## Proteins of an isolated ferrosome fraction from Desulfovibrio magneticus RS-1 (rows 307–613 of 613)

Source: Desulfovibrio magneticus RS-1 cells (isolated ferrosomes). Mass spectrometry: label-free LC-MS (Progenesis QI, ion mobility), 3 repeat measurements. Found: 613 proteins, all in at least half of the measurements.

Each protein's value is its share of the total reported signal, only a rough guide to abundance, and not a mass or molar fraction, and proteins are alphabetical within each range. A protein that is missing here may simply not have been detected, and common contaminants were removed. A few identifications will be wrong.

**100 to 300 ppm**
VIMSS7646958 aspS aspartyl-tRNA synthetase (RefSeq)
VIMSS7647001 DMR_00700 hypothetical protein (RefSeq)
VIMSS7647118 DMR_01860 methyl-accepting chemotaxis protein (RefSeq)
VIMSS7647124 hdrA heterodisulfide reductase subunit A (RefSeq)
VIMSS7647125 DMR_01930 methyl-viologen-reducing hydrogenase delta subunit family protein (RefSeq)
VIMSS7647154 hemL glutamate-1-semialdehyde 2,1-aminomutase (RefSeq)
VIMSS7647189 DMR_02570 hypothetical protein (RefSeq)
VIMSS7647193 DMR_02610 hypothetical protein (RefSeq)
VIMSS7647204 groES 10 kDa chaperonin (RefSeq)
VIMSS7647207 DMR_02750 Ech hydrogenase subunit EchC (RefSeq)
VIMSS7647257 purA adenylosuccinate synthetase (RefSeq)
VIMSS7647313 serS seryl-tRNA synthetase (RefSeq)
VIMSS7647377 DMR_04410 hypothetical protein (RefSeq)
VIMSS7647475 aprB adenylylsulphate reductase alpha subunit (RefSeq)
VIMSS7647515 DMR_05790 ABC transporter substrate binding protein precursor (RefSeq)
VIMSS7647518 DMR_05820 ABC transporter ATP-binding protein (RefSeq)
VIMSS7647951 DMR_10110 site-specific recombinase (RefSeq)
VIMSS7648005 pheT phenylalanyl-tRNA synthetase beta chain (RefSeq)
VIMSS7648080 DMR_11390 ABC transporter substrate binding protein precursor (RefSeq)
VIMSS7648081 DMR_11400 ABC transporter substrate binding protein precursor (RefSeq)
VIMSS7648096 DMR_11550 hypothetical protein (RefSeq)
VIMSS7648136 DMR_11950 transcription elongation factor GreA (RefSeq)
VIMSS7648161 rplC 50S ribosomal protein L3 (RefSeq)
VIMSS7648169 rpmC 50S ribosomal protein L29 (RefSeq)
VIMSS7648185 rpsK 30S ribosomal protein S11 (RefSeq)
VIMSS7648195 DMR_12540 molybdopterin guanine dinucleotide synthesis family protein (RefSeq)
VIMSS7648219 DMR_12780 hypothetical protein (RefSeq)
VIMSS7648225 DMR_12840 HMC operon ORF 2 protein (RefSeq)
VIMSS7648229 DMR_12880 HMC operon ORF 6 protein (RefSeq)
VIMSS7648231 DMR_12900 response regulator receiver protein (RefSeq)
VIMSS7648238 DMR_12970 pyridine nucleotide-disulphide oxidoreductase family protein (RefSeq)
VIMSS7648299 DMR_13580 hypothetical protein (RefSeq)
VIMSS7648403 DMR_14620 hypothetical protein (RefSeq)
VIMSS7648422 oxaA inner membrane protein OxaA (RefSeq)
VIMSS7648423 DMR_14810 hypothetical protein (RefSeq)
VIMSS7648496 cbiK putative sirohydrochlorin cobaltochelatase (RefSeq)
VIMSS7648611 DMR_16630 putative methyl-accepting chemotaxis protein (RefSeq)
VIMSS7648612 feoA ferrous iron transport protein A (RefSeq)
VIMSS7648655 ndk nucleoside diphosphate kinase (RefSeq)
VIMSS7648686 grpE protein GrpE (RefSeq)
VIMSS7648703 DMR_17550 hypothetical membrane protein (RefSeq)
VIMSS7648725 acsA acetyl-coenzyme A synthetase (RefSeq)
VIMSS7648731 DMR_17820 hypothetical protein (RefSeq)
VIMSS7648737 DMR_17880 2-isopropylmalate synthase/homocitrate synthase family protein (RefSeq)
VIMSS7648751 DMR_18020 molybdopterin oxidoreductase (RefSeq)
VIMSS7648776 mreB rod shape-determining protein MreB (RefSeq)
VIMSS7648842 DMR_18910 PfkB family protein (RefSeq)
VIMSS7648901 trpB tryptophan synthase beta chain (RefSeq)
VIMSS7648991 dapB dihydrodipicolinate reductase (RefSeq)
VIMSS7649051 typA GTP-binding protein TypA/BipA (RefSeq)
VIMSS7649055 DMR_21020 sulfite reductase (RefSeq)
VIMSS7649115 DMR_21620 hypothetical protein (RefSeq)
VIMSS7649120 DMR_21670 hypothetical protein (RefSeq)
VIMSS7649190 hisA 1-(5-phosphoribosyl)-5-[(5-phosphoribosylamino) methylideneamino] imidazole-4-carboxamide isomerase (RefSeq)
VIMSS7649255 DMR_22990 putative lipoprotein (RefSeq)
VIMSS7649264 DMR_23080 DSBA oxidoreductase family protein (RefSeq)
VIMSS7649285 fabD malonyl CoA-acyl carrier protein transacylase (RefSeq)
VIMSS7649286 argS arginyl-tRNA synthetase (RefSeq)
VIMSS7649348 cheY chemotaxis protein CheY (RefSeq)
VIMSS7649491 DMR_25330 methyl-accepting chemotaxis protein (RefSeq)
VIMSS7649503 DMR_25450 ACT domain protein (RefSeq)
VIMSS7649521 DMR_25630 putative methyl-accepting chemotaxis protein (RefSeq)
VIMSS7649532 ftsH cell division protein FtsH (RefSeq)
VIMSS7649544 DMR_25860 sigma 54 modulation protein/ribosomal protein S30EA domain protein (RefSeq)
VIMSS7649548 purQ phosphoribosylformylglycinamidine synthase (RefSeq)
VIMSS7649563 DMR_26040 peptidase M20 family protein (RefSeq)
VIMSS7649573 DMR_26140 hypothetical protein (RefSeq)
VIMSS7649582 DMR_26230 pyridine nucleotide-disulphide oxidoreductase family protein (RefSeq)
VIMSS7649612 argG argininosuccinate synthase (RefSeq)
VIMSS7649626 iorA indolepyruvate oxidoreductase subunit IorA (RefSeq)
VIMSS7649661 rplI 50S ribosomal protein L9 (RefSeq)
VIMSS7649732 glpK glycerol kinase (RefSeq)
VIMSS7649744 DMR_27850 hypothetical membrane protein (RefSeq)
VIMSS7649775 clpX ATP-dependent Clp protease ATP-binding subunit ClpX (RefSeq)
VIMSS7649840 DMR_28800 GAF domain protein (RefSeq)
VIMSS7649855 DMR_28950 putative methyl-accepting chemotaxis protein (RefSeq)
VIMSS7649876 DMR_29150 methyl-accepting chemotaxis protein (RefSeq)
VIMSS7649912 DMR_29490 hypothetical protein (RefSeq)
VIMSS7649915 DMR_29520 putative twitching mobility protein (RefSeq)
VIMSS7649958 DMR_29920 hypothetical protein (RefSeq)
VIMSS7650042 DMR_30740 hypothetical protein (RefSeq)
VIMSS7650061 DMR_30940 amino acid ABC transporter substrate binding protein precursor (RefSeq)
VIMSS7650112 gatB aspartyl/glutamyl-tRNA(Asn/Gln) amidotransferase subunit B (RefSeq)
VIMSS7650114 DMR_31420 putative thiazole biosynthesis (RefSeq)
VIMSS7650137 rpsO 30S ribosomal protein S15 (RefSeq)
VIMSS7650151 gcvPA glycine dehydrogenase [decarboxylating] subunit 1 (RefSeq)
VIMSS7650169 DMR_31960 hypothetical protein (RefSeq)
VIMSS7650274 cstA carbon starvation protein A (RefSeq)
VIMSS7650277 thiH thiazole biosynthesis protein ThiH (RefSeq)
VIMSS7650321 DMR_33470 hypothetical protein (RefSeq)
VIMSS7650365 DMR_33900 hypothetical protein (RefSeq)
VIMSS7650406 ttdB L-tartrate dehydratase beta subunit (RefSeq)
VIMSS7650476 DMR_35000 2-hydroxy-3-oxopropionate reductase (RefSeq)
VIMSS7650512 DMR_35360 methyl-accepting chemotaxis protein (RefSeq)
VIMSS7650795 DMR_38130 NAD-dependent epimerase/dehydratase family protein (RefSeq)
VIMSS7650912 DMR_39290 methyl-accepting chemotaxis protein (RefSeq)
VIMSS7651001 DMR_40180 hypothetical protein (RefSeq)
VIMSS7651237 DMR_42520 hypothetical protein (RefSeq)
VIMSS7651256 DMR_42710 iron-sulfur binding protein (RefSeq)
VIMSS7651317 pyrF orotidine 5'-phosphate decarboxylase (RefSeq)
VIMSS7651371 DMR_43860 putative ABC transporter substrate binding protein precursor (RefSeq)
VIMSS7651393 DMR_44080 hypothetical protein (RefSeq)
VIMSS7651478 DMR_44930 hypothetical protein (RefSeq)
VIMSS7651485 purH putative IMP cyclohydrolase (RefSeq)
VIMSS7651567 DMR_45810 hypothetical protein (RefSeq)

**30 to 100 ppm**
VIMSS7646986 DMR_00560 asparagine synthetase (RefSeq)
VIMSS7646995 hisG ATP phosphoribosyltransferase (RefSeq)
VIMSS7647014 DMR_00820 hypothetical protein (RefSeq)
VIMSS7647126 DMR_01940 iron-sulfur binding protein (RefSeq)
VIMSS7647128 DMR_01960 putative oxidoreductase (RefSeq)
VIMSS7647137 valS valyl-tRNA synthetase (RefSeq)
VIMSS7647162 DMR_02300 hypothetical protein (RefSeq)
VIMSS7647292 DMR_03560 hypothetical protein (RefSeq)
VIMSS7647316 dapF diaminopimelate epimerase (RefSeq)
VIMSS7647318 DMR_03820 hypothetical protein (RefSeq)
VIMSS7647361 DMR_04250 hypothetical protein (RefSeq)
VIMSS7647397 ribB/ribA 3,4-dihydroxy-2-butanone 4-phosphate synthase/GTP cyclohydrolase II (RefSeq)
VIMSS7647419 atpC ATP synthase epsilon chain (RefSeq)
VIMSS7647428 tyrS tyrosyl-tRNA synthetase (RefSeq)
VIMSS7647439 DMR_05030 putative GTP-binding protein (RefSeq)
VIMSS7647447 DMR_05110 putative phenylacetate-coenzyme A ligase (RefSeq)
VIMSS7647452 argC N-acetyl-gamma-glutamyl-phosphate reductase (RefSeq)
VIMSS7647461 trpA tryptophan synthase alpha chain (RefSeq)
VIMSS7647479 qmoC quinone-interacting membrane-bound oxidoreductase complex subunit C (RefSeq)
VIMSS7647508 dcu anaerobic C4-dicarboxylate transporter (RefSeq)
VIMSS7647510 ttdB L-tartrate dehydratase beta subunit (RefSeq)
VIMSS7647514 frdB fumarate reductase iron-sulfur protein (RefSeq)
VIMSS7647711 DMR_07730 methyl-accepting chemotaxis protein (RefSeq)
VIMSS7647799 DMR_08600 methyl-accepting chemotaxis protein (RefSeq)
VIMSS7647803 DMR_08640 hypothetical protein (RefSeq)
VIMSS7647985 DMR_10450 hypothetical protein (RefSeq)
VIMSS7648057 DMR_11160 hypothetical protein (RefSeq)
VIMSS7648086 DMR_11450 heat shock protein Hsp20 family protein (RefSeq)
VIMSS7648106 folD methylenetetrahydrofolate dehydrogenase/methenyltetrahydrofolate cyclohydrolase (RefSeq)
VIMSS7648139 feoA ferrous iron transport protein A (RefSeq)
VIMSS7648141 nikE nickel ABC transporter ATP-binding protein (RefSeq)
VIMSS7648203 DMR_12620 nitrogen regulatory protein P-II (RefSeq)
VIMSS7648214 DMR_12730 hypothetical protein (RefSeq)
VIMSS7648220 DMR_12790 response regulator receiver protein (RefSeq)
VIMSS7648230 DMR_12890 putative universal stress protein (RefSeq)
VIMSS7648499 DMR_15560 putative PfpI family peptidase (RefSeq)
VIMSS7648508 DMR_15650 hypothetical protein (RefSeq)
VIMSS7648622 purE phosphoribosylaminoimidazole carboxylase (RefSeq)
VIMSS7648681 gatA aspartyl/glutamyl-tRNA(Asn/Gln) amidotransferase subunit A (RefSeq)
VIMSS7648683 gatC aspartyl/glutamyl-tRNA(Asn/Gln) amidotransferase subunit C (RefSeq)
VIMSS7648684 DMR_17360 hypothetical protein (RefSeq)
VIMSS7648709 rbo desulfoferrodoxin (RefSeq)
VIMSS7648710 DMR_17620 ferritin (RefSeq)
VIMSS7648749 xanB mannose-1-phosphate guanylyltransferase/mannose-6-phosphate isomerase (RefSeq)
VIMSS7648781 tpiA triosephosphate isomerase (RefSeq)
VIMSS7648860 cheW chemotaxis protein CheW (RefSeq)
VIMSS7648969 asnS asparaginyl-tRNA synthetase (RefSeq)
VIMSS7649026 DMR_20730 hypothetical protein (RefSeq)
VIMSS7649030 cheW chemotaxis protein CheW (RefSeq)
VIMSS7649107 DMR_21540 cytochrome c3 (RefSeq)
VIMSS7649116 fbp fructose-1,6-bisphosphatase (RefSeq)
VIMSS7649118 trxA thioredoxin (RefSeq)
VIMSS7649159 purC phosphoribosylaminoimidazole-succinocarboxamide synthase (RefSeq)
VIMSS7649210 proA gamma-glutamyl phosphate reductase (RefSeq)
VIMSS7649254 DMR_22980 hypothetical protein (RefSeq)
VIMSS7649288 pdaD putative pyruvoyl-dependent arginine decarboxylase proenzyme (RefSeq)
VIMSS7649299 DMR_23430 putative ABC transporter ATP-binding protein (RefSeq)
VIMSS7649390 ispA geranyltranstransferase (RefSeq)
VIMSS7649488 DMR_25300 hypothetical protein (RefSeq)
VIMSS7649502 paaK phenylacetate-coenzyme A ligase (RefSeq)
VIMSS7649543 DMR_25850 putative phosphotransferase system nitrogen regulatory IIA component (RefSeq)
VIMSS7649547 pyrG CTP synthase (RefSeq)
VIMSS7649653 DMR_26940 putative NADH dehydrogenase (RefSeq)
VIMSS7649735 DMR_27760 iron-sulfur binding protein (RefSeq)
VIMSS7649921 DMR_29550 rhodanese-like domain protein (RefSeq)
VIMSS7650027 DMR_30600 response regulator receiver protein (RefSeq)
VIMSS7650085 rplJ 50S ribosomal protein L10 (RefSeq)
VIMSS7650088 nusG transcription antitermination protein NusG (RefSeq)
VIMSS7650119 DMR_31470 hypothetical protein (RefSeq)
VIMSS7650145 mdlC putative benzoylformate decarboxylase (RefSeq)
VIMSS7650218 DMR_32450 hypothetical protein (RefSeq)
VIMSS7650403 frdA fumarate reductase flavoprotein subunit (RefSeq)
VIMSS7650412 DMR_34370 hypothetical protein (RefSeq)
VIMSS7650446 rpsP 30S ribosomal protein S16 (RefSeq)
VIMSS7650519 DMR_35430 hypothetical protein (RefSeq)
VIMSS7650558 IspB octaprenyl-diphosphate synthase (RefSeq)
VIMSS7650764 DMR_37820 putative ABC transporter substrate binding protein (RefSeq)
VIMSS7650822 DMR_38400 flavodoxin-like fold family protein (RefSeq)
VIMSS7650834 lysS lysyl-tRNA synthetase (RefSeq)
VIMSS7650850 DMR_38670 hypothetical membrane protein (RefSeq)
VIMSS7650886 DMR_39030 putative NADH dehydrogenase (RefSeq)
VIMSS7650969 gltX glutamyl-tRNA synthetase (RefSeq)
VIMSS7650988 DMR_40050 response regulator receiver protein (RefSeq)
VIMSS7651007 DMR_40240 methyl-accepting chemotaxis protein (RefSeq)
VIMSS7651251 DMR_42660 hypothetical protein (RefSeq)
VIMSS7651258 DMR_42730 electron transfer flavoprotein beta-subunit domain protein (RefSeq)
VIMSS7651282 DMR_42970 anti-sigma factor antagonist family protein (RefSeq)
VIMSS7651313 recA RecA protein (RefSeq)
VIMSS7651397 DMR_44120 hypothetical protein (RefSeq)
VIMSS7651508 DMR_45230 hypothetical protein (RefSeq)
VIMSS7651587 DMR_46010 hypothetical protein (RefSeq)
VIMSS7651612 purB adenylosuccinate lyase (RefSeq)

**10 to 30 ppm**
VIMSS7646932 dnaN DNA polymerase III beta subunit (RefSeq)
VIMSS7646933 gyrB DNA gyrase subunit B (RefSeq)
VIMSS7646941 DMR_00110 putative UDP-glucuronate 5'-epimerase (RefSeq)
VIMSS7647071 DMR_01390 methyl-accepting chemotaxis protein (RefSeq)
VIMSS7647097 DMR_01650 hypothetical protein (RefSeq)
VIMSS7647127 DMR_01950 iron-sulfur binding protein (RefSeq)
VIMSS7647129 DMR_01970 hypothetical protein (RefSeq)
VIMSS7647326 DMR_03900 sensor histidine kinase (RefSeq)
VIMSS7647382 hemB delta-aminolevulinic acid dehydratase (RefSeq)
VIMSS7647418 atpC ATP synthase epsilon chain (RefSeq)
VIMSS7647438 DMR_05020 hypothetical protein (RefSeq)
VIMSS7647471 pheA chorismate mutase/prephenate dehydratase (RefSeq)
VIMSS7647676 vorB ketoisovalerate oxidoreductase subunit VorB (RefSeq)
VIMSS7647766 DMR_08270 anti-sigma factor antagonist family protein (RefSeq)
VIMSS7648142 nikD nickel ABC transporter ATP-binding protein (RefSeq)
VIMSS7648320 DMR_13790 hypothetical protein (RefSeq)
VIMSS7648322 DMR_13810 hypothetical protein (RefSeq)
VIMSS7648338 DMR_13970 ferredoxin (RefSeq)
VIMSS7648548 metF 5,10-methylenetetrahydrofolate reductase (RefSeq)
VIMSS7648628 DMR_16800 methyl-accepting chemotaxis protein (RefSeq)
VIMSS7648690 DMR_17420 putative metal-binding protein (RefSeq)
VIMSS7648828 korA 2-oxoglutarate synthase subunit KorA (RefSeq)
VIMSS7648856 cheY chemotaxis protein CheY (RefSeq)
VIMSS7648859 DMR_19070 methyl-accepting chemotaxis protein (RefSeq)
VIMSS7648916 fadD putative fatty-acid--CoA ligase (RefSeq)
VIMSS7648918 DMR_19660 Xre family DNA-binding protein (RefSeq)
VIMSS7649010 DMR_20580 hypothetical protein (RefSeq)
VIMSS7649070 DMR_21170 hypothetical protein (RefSeq)
VIMSS7649099 DMR_21460 hypothetical protein (RefSeq)
VIMSS7649102 fwdE formylmethanofuran dehydrogenase subunit E family protein (RefSeq)
VIMSS7649189 DMR_22340 putative metal ion binding protein (RefSeq)
VIMSS7649314 DMR_23580 hypothetical protein (RefSeq)
VIMSS7649368 DMR_24110 hypothetical protein (RefSeq)
VIMSS7649426 DMR_24690 hypothetical protein (RefSeq)
VIMSS7649501 DMR_25430 hypothetical protein (RefSeq)
VIMSS7649649 DMR_26900 hypothetical membrane protein (RefSeq)
VIMSS7649829 DMR_28690 hypothetical protein (RefSeq)
VIMSS7649889 DMR_29280 methyl-accepting chemotaxis protein (RefSeq)
VIMSS7649945 DMR_29790 putative transposase orf1 for insertion sequence element (RefSeq)
VIMSS7650023 DMR_30560 putative M18 family peptidase (RefSeq)
VIMSS7650079 DMR_31120 hypothetical protein (RefSeq)
VIMSS7650111 DMR_31390 hypothetical protein (RefSeq)
VIMSS7650139 DMR_31660 hypothetical membrane protein (RefSeq)
VIMSS7650297 ftsA cell division protein FtsA (RefSeq)
VIMSS7650320 cheR chemotaxis protein methyltransferase (RefSeq)
VIMSS7650345 bcp putative peroxiredoxin (RefSeq)
VIMSS7650386 DMR_34110 hypothetical protein (RefSeq)
VIMSS7650445 DMR_34690 hypothetical protein (RefSeq)
VIMSS7650457 DMR_34810 hypothetical protein (RefSeq)
VIMSS7650461 DMR_34850 hypothetical protein (RefSeq)
VIMSS7650462 DMR_34860 putative peroxiredoxin (RefSeq)
VIMSS7650671 DMR_36930 hypothetical protein (RefSeq)
VIMSS7650791 DMR_38090 aminotransferase (RefSeq)
VIMSS7650856 DMR_38730 putative phosphatase (RefSeq)
VIMSS7650907 hisC histidinol-phosphate aminotransferase (RefSeq)
VIMSS7650919 argJ glutamate N-acetyltransferase/amino-acid acetyltransferase (RefSeq)
VIMSS7651225 DMR_42400 hypothetical protein (RefSeq)
VIMSS7651285 fur ferric uptake regulation protein (RefSeq)
VIMSS7651306 DMR_43210 HAM1 protein homolog (RefSeq)
VIMSS7651407 DMR_44220 2-phosphosulfolactate phosphatase family protein (RefSeq)
VIMSS7651506 DMR_45210 putative zinc resistance-associated protein precursor (RefSeq)
VIMSS7651590 DMR_46040 nucleotide-disulphide oxidoreductase family protein (RefSeq)
VIMSS7651611 pyrE orotate phosphoribosyltransferase (RefSeq)

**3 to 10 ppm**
VIMSS7646898 DMR_p1_00330 DegT/DnrJ/EryC1/StrS aminotransferase family protein (RefSeq)
VIMSS7647058 DMR_01260 hypothetical protein (RefSeq)
VIMSS7647107 DMR_01750 putative GTP-binding protein (RefSeq)
VIMSS7647175 DMR_02430 methyl-accepting chemotaxis protein (RefSeq)
VIMSS7647178 DMR_02460 putative NAD-reducing hydrogenase subunit (RefSeq)
VIMSS7647208 DMR_02760 putative Ech hydrogenase subunit EchD (RefSeq)
VIMSS7647272 DMR_03400 hypothetical protein (RefSeq)
VIMSS7647305 hmeA Hme subunit A (RefSeq)
VIMSS7648092 DMR_11510 AraC family transcriptional regulator (RefSeq)
VIMSS7648614 DMR_16660 hypothetical protein (RefSeq)
VIMSS7648634 DMR_16860 hypothetical protein (RefSeq)
VIMSS7648748 rmlC dTDP-4-dehydrorhamnose 3,5-epimerase (RefSeq)
VIMSS7648782 secG protein-export membrane protein SecG (RefSeq)
VIMSS7649033 DMR_20800 putative peptidyl-prolyl cis-trans isomerase (RefSeq)
VIMSS7649093 ubiD 3-octaprenyl-4-hydroxybenzoate carboxy-lyase (RefSeq)
VIMSS7649864 DMR_29030 methyl-accepting chemotaxis protein (RefSeq)
VIMSS7649906 prs ribose-phosphate pyrophosphokinase (RefSeq)
VIMSS7650317 cheY chemotaxis protein CheY (RefSeq)
VIMSS7650477 hyi hydroxypyruvate isomerase (RefSeq)
VIMSS7650544 DMR_35680 hypothetical protein (RefSeq)
VIMSS7651050 DMR_40670 hypothetical protein (RefSeq)
VIMSS7651201 atpB ATP synthase subunit a (RefSeq)
VIMSS7651247 DMR_42620 putative choloylglycine hydrolase (RefSeq)
VIMSS7651568 DMR_45820 hypothetical protein (RefSeq)

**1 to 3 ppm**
VIMSS7648039 DMR_10980 putative hydrolase (RefSeq)
VIMSS7648076 DMR_11350 ABC transporter ATP-binding protein (RefSeq)
VIMSS7648253 DMR_13120 response regulator receiver protein (RefSeq)
VIMSS7648333 DMR_13920 putative TolB protein precursor (RefSeq)
VIMSS7648492 cbiL cobalt-precorrin-2 C(20)-methyltransferase (RefSeq)
VIMSS7648658 nifU nitrogen fixation protein NifU (RefSeq)
VIMSS7649559 mtap putative S-methyl-5-thioadenosine phosphorylase (RefSeq)
VIMSS7650448 DMR_34720 RNA-binding protein (RefSeq)
VIMSS7651029 DMR_40460 hypothetical protein (RefSeq)
VIMSS7651343 DMR_43580 putative glycosyltransferase (RefSeq)
VIMSS7651358 DMR_43730 Xre family DNA-binding protein (RefSeq)
VIMSS7651609 DMR_46230 hypothetical protein (RefSeq)

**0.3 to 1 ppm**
VIMSS7647723 DMR_07850 putative NAD-reducing hydrogenase subunit (RefSeq)
VIMSS7648489 fosX fosfomycin resistance protein (RefSeq)
VIMSS7649075 DMR_21220 decarboxylase (RefSeq)
VIMSS7649241 pdxA 4-hydroxythreonine-4-phosphate dehydrogenase (RefSeq)
VIMSS7649323 DMR_23660 hypothetical protein (RefSeq)
VIMSS7649821 rmlD dTDP-4-dehydrorhamnose reductase (RefSeq)
VIMSS7650404 frdB fumarate reductase iron-sulfur protein (RefSeq)
VIMSS7650926 DMR_39430 LysR family transcriptional regulator (RefSeq)
VIMSS7651352 DMR_43670 MerR family transcriptional regulator (RefSeq)

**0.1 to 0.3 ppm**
VIMSS7650439 DMR_34630 hypothetical protein (RefSeq)
VIMSS7651585 DMR_45990 ABC transporter permease protein (RefSeq)